Whole-cell proteome of serum-starved human BT-474 breast carcinoma cells [1-411 of 9873]

BT-474 is a human breast ductal carcinoma cell line, grown here in RPMI medium. Cells were grown to about 80% confluence, kept 48 h without a medium change, serum-starved for 4 h and lysed without restimulation. Unenriched tryptic digests of the whole lysate were measured by label-free data-independent acquisition.

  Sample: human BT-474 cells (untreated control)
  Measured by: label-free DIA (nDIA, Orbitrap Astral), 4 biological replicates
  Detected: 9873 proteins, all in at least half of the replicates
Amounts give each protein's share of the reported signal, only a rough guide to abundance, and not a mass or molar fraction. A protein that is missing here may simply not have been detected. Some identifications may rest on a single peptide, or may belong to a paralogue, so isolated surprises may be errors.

1. Histone H4 (H4C1) [1.5%]
2. Elongation factor 1-alpha 1 (EEF1A1) [1.3%]
3. Actin, cytoplasmic 1 (ACTB) [1.1%]
4. Histone H2B type F-S (H2BC12L) [1.1%]
5. Histone H1.3 (H1-3) [1%]
6. Histone H2B type 2-E (H2BC21) [0.98%]
7. Tubulin alpha-1B chain (TUBA1B) [0.81%]
8. Keratin, type II cytoskeletal 7 (KRT7) [0.73%]
9. Peptidyl-prolyl cis-trans isomerase A (PPIA) [0.63%]
10. Tubulin beta-4B chain (TUBB4B) [0.53%]
11. Glyceraldehyde-3-phosphate dehydrogenase (GAPDH) [0.52%]
12. Histone H3.1 (H3C1) [0.51%]
13. Histone H2A type 1-B/E (H2AC4/H2AC25) [0.51%]
14. Heat shock protein HSP 90-beta (HSP90AB1) [0.48%]
15. Tubulin beta chain (TUBB) [0.47%]
16. Pyruvate kinase PKM (PKM) [0.46%]
17. Heat shock 70 kDa protein 1A (HSPA1A/HSPA1B) [0.45%]
18. 14-3-3 protein beta/alpha (YWHAB) [0.39%]
19. Keratin, type I cytoskeletal 19 (KRT19) [0.39%]
20. 14-3-3 protein zeta/delta (YWHAZ) [0.37%]
21. Profilin-1 (PFN1) [0.36%]
22. LIM and SH3 domain protein 1 (LASP1) [0.36%]
23. Ubiquitin-ribosomal protein eS31 fusion protein (RPS27A) [0.34%]
24. 10 kDa heat shock protein, mitochondrial (HSPE1) [0.34%]
25. Keratin, type II cytoskeletal 8 (KRT8) [0.33%]
26. Histone H1.5 (H1-5) [0.32%]
27. Heterogeneous nuclear ribonucleoproteins A2/B1 (HNRNPA2B1) [0.32%]
28. Cofilin-1 (CFL1) [0.29%]
29. Peroxiredoxin-1 (PRDX1) [0.29%]
30. Heat shock protein beta-1 (HSPB1) [0.27%]
31. Heat shock cognate 71 kDa protein (HSPA8) [0.25%]
32. Heat shock protein HSP 90-alpha (HSP90AA1) [0.25%]
33. Alpha-enolase (ENO1) [0.25%]
34. Keratin, type I cytoskeletal 18 (KRT18) [0.25%]
35. Fructose-bisphosphate aldolase A (ALDOA) [0.23%]
36. Nucleoside diphosphate kinase B (NME2) [0.23%]
37. Triosephosphate isomerase (TPI1) [0.23%]
38. Phosphoglycerate kinase 1 (PGK1) [0.23%]
39. Nucleophosmin (NPM1) [0.22%]
40. Heat shock protein 75 kDa, mitochondrial (TRAP1) [0.22%]
41. GTP-binding nuclear protein Ran (RAN) [0.21%]
42. 60 kDa heat shock protein, mitochondrial (HSPD1) [0.21%]
43. Adenylate kinase isoenzyme 5 (AK5) [0.21%]
44. Nucleolin (NCL) [0.2%]
45. ADP/ATP translocase 2 (SLC25A5) [0.2%]
46. Transitional endoplasmic reticulum ATPase (VCP) [0.2%]
47. Chloride intracellular channel protein 1 (CLIC1) [0.19%]
48. Ras-related protein Rab-1B (RAB1B) [0.19%]
49. Catenin alpha-2 (CTNNA2) [0.18%, found in 2 of 4]
50. ATP synthase F(1) complex subunit alpha, mitochondrial (ATP5F1A) [0.18%]
51. L-lactate dehydrogenase A chain (LDHA) [0.18%]
52. Eukaryotic initiation factor 4A-II (EIF4A2) [0.18%]
53. Large ribosomal subunit protein uL30 (RPL7) [0.18%]
54. Thioredoxin (TXN) [0.18%]
55. Peroxiredoxin-6 (PRDX6) [0.17%]
56. Histone H2A.Z (H2AZ1/H2AZ2) [0.17%]
57. Clathrin heavy chain 1 (CLTC) [0.17%]
58. Heterogeneous nuclear ribonucleoprotein U (HNRNPU) [0.17%]
59. Large ribosomal subunit protein eL18 (RPL18) [0.16%]
60. Clathrin heavy chain 2 (CLTCL1) [0.16%]
61. Annexin A2 (ANXA2) [0.16%]
62. Malate dehydrogenase, mitochondrial (MDH2) [0.16%]
63. Small ribosomal subunit protein uS15 (RPS13) [0.16%]
64. Phosphatidylethanolamine-binding protein 1 (PEBP1) [0.16%]
65. TATA-binding protein-associated factor 2N (TAF15) [0.16%]
66. Leucine-rich repeat-containing protein 59 (LRRC59) [0.16%]
67. Large ribosomal subunit protein P2 (RPLP2) [0.16%]
68. Protein S100-A11 (S100A11) [0.16%]
69. Tropomyosin alpha-3 chain (TPM3) [0.15%]
70. Large ribosomal subunit protein uL4 (RPL4) [0.15%]
71. Putative annexin A2-like protein (ANXA2P2) [0.15%]
72. Heterogeneous nuclear ribonucleoprotein K (HNRNPK) [0.15%]
73. Large ribosomal subunit protein eL19 (RPL19) [0.15%]
74. Heterogeneous nuclear ribonucleoprotein A1 (HNRNPA1) [0.15%]
75. Large ribosomal subunit protein eL6 (RPL6) [0.14%]
76. Endoplasmic reticulum chaperone BiP (HSPA5) [0.14%]
77. Annexin A5 (ANXA5) [0.14%]
78. Eukaryotic translation initiation factor 6 (EIF6) [0.14%]
79. Prothymosin alpha (PTMA) [0.14%]
80. Heterogeneous nuclear ribonucleoproteins C1/C2 (HNRNPC) [0.14%]
81. Eukaryotic translation initiation factor 5A-1 (EIF5A) [0.14%]
82. Protein S100-A6 (S100A6) [0.14%]
83. Small ribosomal subunit protein uS3 (RPS3) [0.14%]
84. Small ribosomal subunit protein uS2 (RPSA) [0.14%]
85. Keratin, type I cytoskeletal 14 (KRT14) [0.14%]
86. Non-selective voltage-gated ion channel VDAC1 (VDAC1) [0.13%]
87. Stress-70 protein, mitochondrial (HSPA9) [0.13%]
88. 14-3-3 protein theta (YWHAQ) [0.13%]
89. Peroxiredoxin-2 (PRDX2) [0.13%]
90. Peroxiredoxin-5, mitochondrial (PRDX5) [0.13%]
91. Large ribosomal subunit protein uL10 (RPLP0) [0.13%]
92. Small ribosomal subunit protein eS25 (RPS25) [0.13%]
93. ATP synthase F(1) complex subunit beta, mitochondrial (ATP5F1B) [0.13%]
94. Heterogeneous nuclear ribonucleoprotein C-like 3 (HNRNPCL3/HNRNPCL4) [0.13%]
95. Small ribosomal subunit protein eS8 (RPS8) [0.13%]
96. Stress-induced-phosphoprotein 1 (STIP1) [0.13%]
97. Exportin-2 (CSE1L) [0.12%]
98. High mobility group protein B1 (HMGB1) [0.12%]
99. Rho GDP-dissociation inhibitor 1 (ARHGDIA) [0.12%]
100. Non-selective voltage-gated ion channel VDAC2 (VDAC2) [0.12%]
101. Transgelin-2 (TAGLN2) [0.12%]
102. Protein disulfide-isomerase (P4HB) [0.12%]
103. Citrate synthase, mitochondrial (CS) [0.12%]
104. Small ribosomal subunit protein uS13 (RPS18) [0.12%]
105. Elongation factor 2 (EEF2) [0.11%]
106. Small ribosomal subunit protein eS10 (RPS10) [0.11%]
107. Elongation factor 1-delta (EEF1D) [0.11%]
108. Large ribosomal subunit protein eL8 (RPL7A) [0.11%]
109. Isocitrate dehydrogenase [NADP], mitochondrial (IDH2) [0.11%]
110. Small ribosomal subunit protein eS7 (RPS7) [0.11%]
111. T-complex protein 1 subunit zeta (CCT6A) [0.11%]
112. Nucleoside diphosphate kinase A (NME1) [0.11%]
113. Interleukin enhancer-binding factor 2 (ILF2) [0.11%]
114. Calnexin (CANX) [0.11%]
115. Probable ATP-dependent RNA helicase DDX5 (DDX5) [0.11%]
116. Inorganic pyrophosphatase (PPA1) [0.11%]
117. Myosin-9 (MYH9) [0.11%]
118. D-3-phosphoglycerate dehydrogenase (PHGDH) [0.11%]
119. Actin, cytoplasmic 2 (ACTG1) [0.1%]
120. Heterogeneous nuclear ribonucleoprotein D0 (HNRNPD) [0.1%]
121. Alpha-actinin-1 (ACTN1) [0.1%]
122. Small ribosomal subunit protein RACK1 (RACK1) [0.1%]
123. Polyadenylate-binding protein 1 (PABPC1) [0.1%]
124. 14-3-3 protein epsilon (YWHAE) [0.1%]
125. Protein transport protein Sec61 subunit gamma (SEC61G) [0.1%]
126. Fatty acid synthase (FASN) [0.1%]
127. Large ribosomal subunit protein eL15 (RPL15) [0.1%]
128. Elongation factor 1-gamma (EEF1G) [0.1%]
129. Heterogeneous nuclear ribonucleoprotein M (HNRNPM) [0.1%]
130. Malate dehydrogenase, cytoplasmic (MDH1) [0.1%]
131. ATP-dependent RNA helicase DDX39A (DDX39A) [0.1%]
132. Large ribosomal subunit protein eL13 (RPL13) [0.099%]
133. Ubiquitin-like FUBI-ribosomal protein eS30 fusion protein (FAU) [0.098%]
134. Poly(rC)-binding protein 1 (PCBP1) [0.098%]
135. DNA repair nuclease/redox regulator APEX1 (APEX1) [0.098%]
136. ADP-ribosylation factor 3 (ARF3) [0.098%]
137. Small ribosomal subunit protein uS9 (RPS16) [0.097%]
138. Small ubiquitin-related modifier 2 (SUMO2) [0.095%]
139. Macrophage migration inhibitory factor (MIF) [0.095%]
140. Histone H3-7 (H3-7) [0.094%]
141. Calreticulin (CALR) [0.094%]
142. Stathmin (STMN1) [0.094%]
143. Small ribosomal subunit protein uS11 (RPS14) [0.093%]
144. Calmodulin-1 (CALM1/CALM2/CALM3) [0.093%]
145. Radixin (RDX) [0.093%]
146. T-complex protein 1 subunit beta (CCT2) [0.093%]
147. Elongation factor Tu, mitochondrial (TUFM) [0.093%]
148. L-lactate dehydrogenase B chain (LDHB) [0.092%]
149. Hsc70-interacting protein (ST13) [0.092%]
150. Neuroblast differentiation-associated protein AHNAK (AHNAK) [0.092%]
151. Heterogeneous nuclear ribonucleoprotein D-like (HNRNPDL) [0.092%]
152. Adenine phosphoribosyltransferase (APRT) [0.092%]
153. Large ribosomal subunit protein eL31 (RPL31) [0.092%]
154. Protein disulfide-isomerase A3 (PDIA3) [0.092%]
155. Prohibitin 1 (PHB1) [0.091%]
156. ADP-ribosylation factor 4 (ARF4) [0.09%]
157. Lamina-associated polypeptide 2, isoform alpha (TMPO) [0.09%]
158. Large ribosomal subunit protein uL22 (RPL17) [0.09%]
159. Transaldolase (TALDO1) [0.09%]
160. Tubulin beta-2A chain (TUBB2A) [0.089%]
161. ATP-dependent RNA helicase A (DHX9) [0.089%]
162. Heterogeneous nuclear ribonucleoprotein H (HNRNPH1) [0.088%]
163. Small ribosomal subunit protein eS12 (RPS12) [0.088%]
164. X-ray repair cross-complementing protein 5 (XRCC5) [0.086%]
165. Peptidyl-prolyl cis-trans isomerase FKBP3 (FKBP3) [0.086%]
166. Annexin A6 (ANXA6) [0.086%]
167. Large ribosomal subunit protein uL23 (RPL23A) [0.085%]
168. Splicing factor, proline- and glutamine-rich (SFPQ) [0.085%]
169. Myosin light polypeptide 6 (MYL6) [0.084%]
170. Ras-related protein Rab-7a (RAB7A) [0.084%]
171. Polypyrimidine tract-binding protein 1 (PTBP1) [0.084%]
172. Core histone macro-H2A.1 (MACROH2A1) [0.083%]
173. Glucose-6-phosphate isomerase (GPI) [0.083%]
174. Small ribosomal subunit protein eS4, X isoform (RPS4X) [0.082%]
175. Thioredoxin-dependent peroxide reductase, mitochondrial (PRDX3) [0.082%]
176. Eukaryotic initiation factor 4A-I (EIF4A1) [0.082%]
177. X-ray repair cross-complementing protein 6 (XRCC6) [0.082%]
178. Alpha-actinin-4 (ACTN4) [0.082%]
179. Small ribosomal subunit protein eS19 (RPS19) [0.082%]
180. T-complex protein 1 subunit theta (CCT8) [0.082%]
181. Cysteine-rich protein 2 (CRIP2) [0.081%]
182. High mobility group protein B3 (HMGB3) [0.08%]
183. Small ribosomal subunit protein uS4 (RPS9) [0.08%]
184. Endoplasmic reticulum resident protein 29 (ERP29) [0.08%]
185. Protein SET (SET) [0.08%]
186. Peptidyl-prolyl cis-trans isomerase B (PPIB) [0.08%]
187. Ubiquitin-like modifier-activating enzyme 1 (UBA1) [0.08%]
188. Small ribosomal subunit protein eS6 (RPS6) [0.08%]
189. Small ribosomal subunit protein uS5 (RPS2) [0.08%]
190. Superoxide dismutase [Cu-Zn] (SOD1) [0.079%]
191. Large ribosomal subunit protein uL15 (RPL27A) [0.079%]
192. Heterogeneous nuclear ribonucleoprotein A3 (HNRNPA3) [0.079%]
193. Glucosidase 2 subunit beta (PRKCSH) [0.079%]
194. Aspartate aminotransferase, mitochondrial (GOT2) [0.077%]
195. Rab GDP dissociation inhibitor beta (GDI2) [0.077%]
196. Barrier-to-autointegration factor (BANF1) [0.076%]
197. THO complex subunit 4 (ALYREF) [0.076%]
198. Small ribosomal subunit protein uS10 (RPS20) [0.076%]
199. ATP synthase peripheral stalk subunit d, mitochondrial (ATP5PD) [0.075%]
200. Endoplasmin (HSP90B1) [0.075%]
201. Calpain-1 catalytic subunit (CAPN1) [0.074%]
202. Histone H1.4 (H1-4) [0.074%]
203. Serine/arginine-rich splicing factor 3 (SRSF3) [0.074%]
204. Cytochrome c (CYCS) [0.073%]
205. Protein S100-A13 (S100A13) [0.073%]
206. ADP/ATP translocase 3 (SLC25A6) [0.072%]
207. Large ribosomal subunit protein eL27 (RPL27) [0.072%]
208. Cytosolic non-specific dipeptidase (CNDP2) [0.072%]
209. Cystatin-B (CSTB) [0.072%]
210. Large ribosomal subunit protein eL24 (RPL24) [0.072%]
211. Glycogen phosphorylase, muscle form (PYGM) [0.072%]
212. Large ribosomal subunit protein eL28 (RPL28) [0.071%]
213. Serine/arginine-rich splicing factor 1 (SRSF1) [0.07%]
214. Proteasome activator complex subunit 1 (PSME1) [0.07%]
215. Enhancer of rudimentary homolog (ERH) [0.07%]
216. Cathepsin D (CTSD) [0.07%]
217. Flavin reductase (NADPH) (BLVRB) [0.069%]
218. Cytochrome c oxidase subunit 5B, mitochondrial (COX5B) [0.069%]
219. Activated RNA polymerase II transcriptional coactivator p15 (SUB1) [0.069%]
220. C-1-tetrahydrofolate synthase, cytoplasmic (MTHFD1) [0.069%]
221. Transketolase (TKT) [0.069%]
222. Histone H1.2 (H1-2) [0.068%]
223. Ubiquitin carboxyl-terminal hydrolase 14 (USP14) [0.068%]
224. Glutathione S-transferase omega-1 (GSTO1) [0.067%]
225. Protein S100-A14 (S100A14) [0.067%]
226. Small ribosomal subunit protein uS12 (RPS23) [0.067%]
227. Proteasome subunit alpha-type 8 (PSMA8) [0.067%]
228. Electron transfer flavoprotein subunit alpha, mitochondrial (ETFA) [0.067%]
229. Protein MAL2 (MAL2) [0.067%]
230. Thioredoxin domain-containing protein 5 (TXNDC5) [0.066%]
231. T-complex protein 1 subunit gamma (CCT3) [0.066%]
232. Small ribosomal subunit protein eS1 (RPS3A) [0.065%]
233. Stomatin-like protein 2, mitochondrial (STOML2) [0.065%]
234. Coronin-1B (CORO1B) [0.065%]
235. Ubiquitin-like protein NEDD8 (NEDD8) [0.065%]
236. Thymosin beta-10 (TMSB10) [0.065%]
237. Fumarate hydratase, mitochondrial (FH) [0.065%]
238. Nascent polypeptide-associated complex subunit alpha, muscle-specific form (NACA) [0.064%]
239. Large ribosomal subunit protein uL5 (RPL11) [0.064%]
240. High mobility group protein HMG-I/HMG-Y (HMGA1) [0.064%]
241. Peptidyl-prolyl cis-trans isomerase FKBP4 (FKBP4) [0.064%]
242. Large ribosomal subunit protein P1 (RPLP1) [0.064%]
243. WD repeat-containing protein 1 (WDR1) [0.063%]
244. Proteasome subunit alpha type-5 (PSMA5) [0.063%]
245. Calmodulin-like protein 3 (CALML3) [0.063%]
246. Ubiquitin thioesterase OTUB1 (OTUB1) [0.063%]
247. Phosphoglycerate mutase 1 (PGAM1) [0.063%]
248. Trifunctional enzyme subunit beta, mitochondrial (HADHB) [0.062%]
249. Bifunctional phosphoribosylaminoimidazole carboxylase/phosphoribosylaminoimidazole succinocarboxamide synthetase (PAICS) [0.062%]
250. Dihydropyrimidinase-related protein 1 (CRMP1) [0.062%]
251. Protein arginine N-methyltransferase 1 (PRMT1) [0.062%]
252. Acyl-CoA-binding protein (DBI) [0.062%]
253. Small ribosomal subunit protein eS28 (RPS28) [0.062%]
254. Heterogeneous nuclear ribonucleoprotein Q (SYNCRIP) [0.062%]
255. Serine/threonine-protein phosphatase 2A 65 kDa regulatory subunit A alpha isoform (PPP2R1A) [0.061%]
256. Non-selective voltage-gated ion channel VDAC3 (VDAC3) [0.061%]
257. Large ribosomal subunit protein uL24 (RPL26) [0.061%]
258. Signal recognition particle 14 kDa protein (SRP14) [0.061%]
259. Myosin regulatory light chain 12B (MYL12B/MYL12A) [0.061%]
260. Protein disulfide-isomerase A6 (PDIA6) [0.061%]
261. Heterogeneous nuclear ribonucleoprotein L (HNRNPL) [0.061%]
262. Transcription intermediary factor 1-beta (TRIM28) [0.061%]
263. Proteasome subunit alpha type-1 (PSMA1) [0.061%]
264. Dynein light chain roadblock-type 1 (DYNLRB1) [0.061%]
265. Prelamin-A/C (LMNA) [0.061%]
266. Protein disulfide-isomerase A4 (PDIA4) [0.06%]
267. ATP-dependent RNA helicase DDX3Y (DDX3Y) [0.06%]
268. Prohibitin-2 (PHB2) [0.06%]
269. Filamin-B (FLNB) [0.06%]
270. Neutral alpha-glucosidase AB (GANAB) [0.059%]
271. Large ribosomal subunit protein eL21 (RPL21) [0.059%]
272. Large ribosomal subunit protein uL11 (RPL12) [0.059%]
273. Adenosylhomocysteinase (AHCY) [0.059%]
274. Obg-like ATPase 1 (OLA1) [0.059%]
275. Filamin-A (FLNA) [0.059%]
276. Actin-related protein 2/3 complex subunit 4 (ARPC4) [0.058%]
277. Fructose-bisphosphate aldolase C (ALDOC) [0.058%]
278. ATP synthase peripheral stalk subunit OSCP, mitochondrial (ATP5PO) [0.058%]
279. 6-phosphogluconate dehydrogenase, decarboxylating (PGD) [0.058%]
280. Y-box-binding protein 1 (YBX1) [0.058%]
281. Dolichyl-diphosphooligosaccharide--protein glycosyltransferase subunit 1 (RPN1) [0.058%]
282. Single-stranded DNA-binding protein, mitochondrial (SSBP1) [0.057%]
283. Elongation factor 1-beta (EEF1B2) [0.057%]
284. Large ribosomal subunit protein bL12m (MRPL12) [0.057%]
285. Calpain small subunit 2 (CAPNS2) [0.057%]
286. Large ribosomal subunit protein uL18 (RPL5) [0.057%]
287. Poly(rC)-binding protein 2 (PCBP2) [0.057%]
288. Hydroxyacyl-coenzyme A dehydrogenase, mitochondrial (HADH) [0.057%]
289. Lupus La protein (SSB) [0.057%]
290. Large ribosomal subunit protein eL34 (RPL34) [0.057%]
291. RNA-binding protein FUS (FUS) [0.056%]
292. Chromobox protein homolog 3 (CBX3) [0.056%]
293. Large ribosomal subunit protein eL38 (RPL38) [0.056%]
294. Na(+)/H(+) exchange regulatory cofactor NHE-RF1 (NHERF1) [0.056%]
295. Large ribosomal subunit protein uL6 (RPL9) [0.056%]
296. Serine/threonine-protein phosphatase PP1-alpha catalytic subunit (PPP1CA) [0.056%]
297. Destrin (DSTN) [0.056%]
298. RNA-binding motif protein, X chromosome (RBMX) [0.056%]
299. Calcyclin-binding protein (CACYBP) [0.055%]
300. Cytochrome c oxidase subunit 2 (MT-CO2) [0.055%]
301. Proteasome subunit alpha type-4 (PSMA4) [0.055%]
302. Leucine-rich PPR motif-containing protein, mitochondrial (LRPPRC) [0.055%]
303. RNA 2'-O-methyltransferase FBLL1 (FBLL1) [0.055%]
304. Myosin regulatory light polypeptide 9 (MYL9) [0.055%]
305. Proliferation-associated protein 2G4 (PA2G4) [0.055%]
306. Small nuclear ribonucleoprotein Sm D3 (SNRPD3) [0.055%]
307. Nucleosome assembly protein 1-like 1 (NAP1L1) [0.055%]
308. Matrin-3 (MATR3) [0.054%]
309. Large ribosomal subunit protein uL13 (RPL13A) [0.054%]
310. Peroxiredoxin-4 (PRDX4) [0.054%]
311. Large ribosomal subunit protein uL1 (RPL10A) [0.054%]
312. F-actin-capping protein subunit alpha-1 (CAPZA1) [0.054%]
313. Histone H2A type 2-B (H2AC21) [0.054%]
314. Cytochrome c oxidase subunit 4 isoform 1, mitochondrial (COX4I1) [0.054%]
315. T-complex protein 1 subunit alpha (TCP1) [0.054%]
316. Thymosin beta-4 (TMSB4X) [0.054%]
317. Adenylyl cyclase-associated protein 1 (CAP1) [0.053%]
318. Lamin-B1 (LMNB1) [0.053%]
319. DNA-dependent protein kinase catalytic subunit (PRKDC) [0.053%]
320. Transferrin receptor protein 1 (TFRC) [0.053%]
321. Ras-related protein Rab-2A (RAB2A) [0.053%]
322. Poly [ADP-ribose] polymerase 1 (PARP1) [0.052%]
323. Serine/arginine-rich splicing factor 7 (SRSF7) [0.052%]
324. NADH-cytochrome b5 reductase 3 (CYB5R3) [0.052%]
325. Elongation factor 1-alpha 2 (EEF1A2) [0.052%]
326. Large ribosomal subunit protein eL33 (RPL35A) [0.052%]
327. Protein S100-A10 (S100A10) [0.052%]
328. ATP synthase peripheral stalk subunit b, mitochondrial (ATP5PB) [0.052%]
329. 116 kDa U5 small nuclear ribonucleoprotein component (EFTUD2) [0.051%]
330. Large ribosomal subunit protein uL2 (RPL8) [0.051%]
331. Far upstream element-binding protein 2 (KHSRP) [0.051%]
332. Myosin light chain 6B (MYL6B) [0.051%]
333. NAD(P)H dehydrogenase [quinone] 1 (NQO1) [0.051%]
334. UV excision repair protein RAD23 homolog B (RAD23B) [0.051%]
335. Small ribosomal subunit protein uS17 (RPS11) [0.051%]
336. Small ribosomal subunit protein uS7 (RPS5) [0.05%]
337. Heterogeneous nuclear ribonucleoprotein A/B (HNRNPAB) [0.05%]
338. Large ribosomal subunit protein eL14 (RPL14) [0.05%]
339. Interleukin enhancer-binding factor 3 (ILF3) [0.05%]
340. Tubulin alpha-3C chain (TUBA3C/TUBA3D) [0.05%]
341. Importin-7 (IPO7) [0.05%]
342. Lactoylglutathione lyase (GLO1) [0.05%]
343. Cytochrome b-c1 complex subunit 1, mitochondrial (UQCRC1) [0.05%]
344. Small ribosomal subunit protein uS8 (RPS15A) [0.05%]
345. Vesicle-associated membrane protein-associated protein A (VAPA) [0.05%]
346. Large ribosomal subunit protein uL14 (RPL23) [0.05%]
347. Tropomyosin alpha-4 chain (TPM4) [0.05%]
348. Small nuclear ribonucleoprotein Sm D2 (SNRPD2) [0.049%]
349. Myosin-10 (MYH10) [0.049%]
350. 2,4-dienoyl-CoA reductase [(3E)-enoyl-CoA-producing], mitochondrial (DECR1) [0.049%]
351. RuvB-like 1 (RUVBL1) [0.049%]
352. Dolichyl-diphosphooligosaccharide--protein glycosyltransferase 48 kDa subunit (DDOST) [0.049%]
353. Small nuclear ribonucleoprotein-associated protein N (SNRPN) [0.049%]
354. Cytochrome c oxidase subunit 5A, mitochondrial (COX5A) [0.049%]
355. Large ribosomal subunit protein uL29 (RPL35) [0.049%]
356. Ubiquitin-conjugating enzyme E2 variant 1 (UBE2V1) [0.049%]
357. Inorganic pyrophosphatase 2, mitochondrial (PPA2) [0.049%]
358. Tubulin beta-6 chain (TUBB6) [0.048%]
359. Ras-related protein Rab-11B (RAB11B) [0.048%]
360. Parkinson disease protein 7 (PARK7) [0.048%]
361. T-complex protein 1 subunit eta (CCT7) [0.048%]
362. Ras-related protein Rap-1b (RAP1B) [0.048%]
363. Proteasome subunit alpha type-6 (PSMA6) [0.048%]
364. Cullin-associated NEDD8-dissociated protein 1 (CAND1) [0.048%]
365. Heat shock protein 105 kDa (HSPH1) [0.048%]
366. Calumenin (CALU) [0.048%]
367. Splicing factor U2AF 65 kDa subunit (U2AF2) [0.047%]
368. T-complex protein 1 subunit delta (CCT4) [0.047%]
369. Probable ATP-dependent RNA helicase DDX17 (DDX17) [0.047%]
370. Ras-related protein Rab-6B (RAB6B) [0.047%]
371. F-actin-capping protein subunit beta (CAPZB) [0.047%]
372. Adipocyte plasma membrane-associated protein (APMAP) [0.047%]
373. Ras GTPase-activating protein-binding protein 2 (G3BP2) [0.047%]
374. Alcohol dehydrogenase class-3 (ADH5) [0.047%]
375. Serpin H1 (SERPINH1) [0.047%]
376. Programmed cell death protein 6 (PDCD6) [0.046%]
377. Non-POU domain-containing octamer-binding protein (NONO) [0.046%]
378. Guanine nucleotide-binding protein G(I)/G(S)/G(T) subunit beta-2 (GNB2) [0.046%]
379. Low molecular weight phosphotyrosine protein phosphatase (ACP1) [0.046%]
380. General vesicular transport factor p115 (USO1) [0.046%]
381. Reticulon-4 (RTN4) [0.046%]
382. Bifunctional purine biosynthesis protein ATIC (ATIC) [0.046%]
383. Small COPII coat GTPase SAR1B (SAR1B) [0.046%]
384. Aspartate--tRNA ligase, cytoplasmic (DARS1) [0.046%]
385. Galectin-3 (LGALS3) [0.045%]
386. Fructose-1,6-bisphosphatase isozyme 2 (FBP2) [0.045%]
387. Coatomer subunit alpha (COPA) [0.045%]
388. Solute carrier family 25 member 3 (SLC25A3) [0.045%]
389. Transforming protein RhoA (RHOA) [0.045%]
390. Complement component 1 Q subcomponent-binding protein, mitochondrial (C1QBP) [0.045%]
391. Tumor protein D54 (TPD52L2) [0.045%]
392. Spliceosome RNA helicase DDX39B (DDX39B) [0.045%]
393. Aldehyde dehydrogenase, mitochondrial (ALDH2) [0.045%]
394. Serine hydroxymethyltransferase, mitochondrial (SHMT2) [0.045%]
395. Eukaryotic translation initiation factor 4H (EIF4H) [0.045%]
396. Glutamate dehydrogenase 1, mitochondrial (GLUD1) [0.045%]
397. Importin subunit beta-1 (KPNB1) [0.044%]
398. SUMO-conjugating enzyme UBC9 (UBE2I) [0.044%]
399. High mobility group protein B2 (HMGB2) [0.044%]
400. 14-3-3 protein gamma (YWHAG) [0.044%]
401. Glucose-6-phosphate 1-dehydrogenase (G6PD) [0.044%]
402. Splicing factor 3B subunit 3 (SF3B3) [0.044%]
403. Large ribosomal subunit protein eL29 (RPL29) [0.043%]
404. Ubiquitin carboxyl-terminal hydrolase 5 (USP5) [0.043%]
405. Electron transfer flavoprotein subunit beta (ETFB) [0.043%]
406. Acidic leucine-rich nuclear phosphoprotein 32 family member A (ANP32A) [0.043%]
407. Puromycin-sensitive aminopeptidase (NPEPPS) [0.043%]
408. Eukaryotic peptide chain release factor GTP-binding subunit ERF3B (GSPT2) [0.043%]
409. Ras GTPase-activating protein-binding protein 1 (G3BP1) [0.042%]
410. Brain acid soluble protein 1 (BASP1) [0.042%]
411. Proliferating cell nuclear antigen (PCNA) [0.042%]

Simple-epithelial keratins 7, 8, 18 and 19 rank among the abundant proteins, and claudin-7 is detected, consistent with a luminal epithelial carcinoma. The small heat shock protein HSPB1 and inducible HSP70 are also prominent.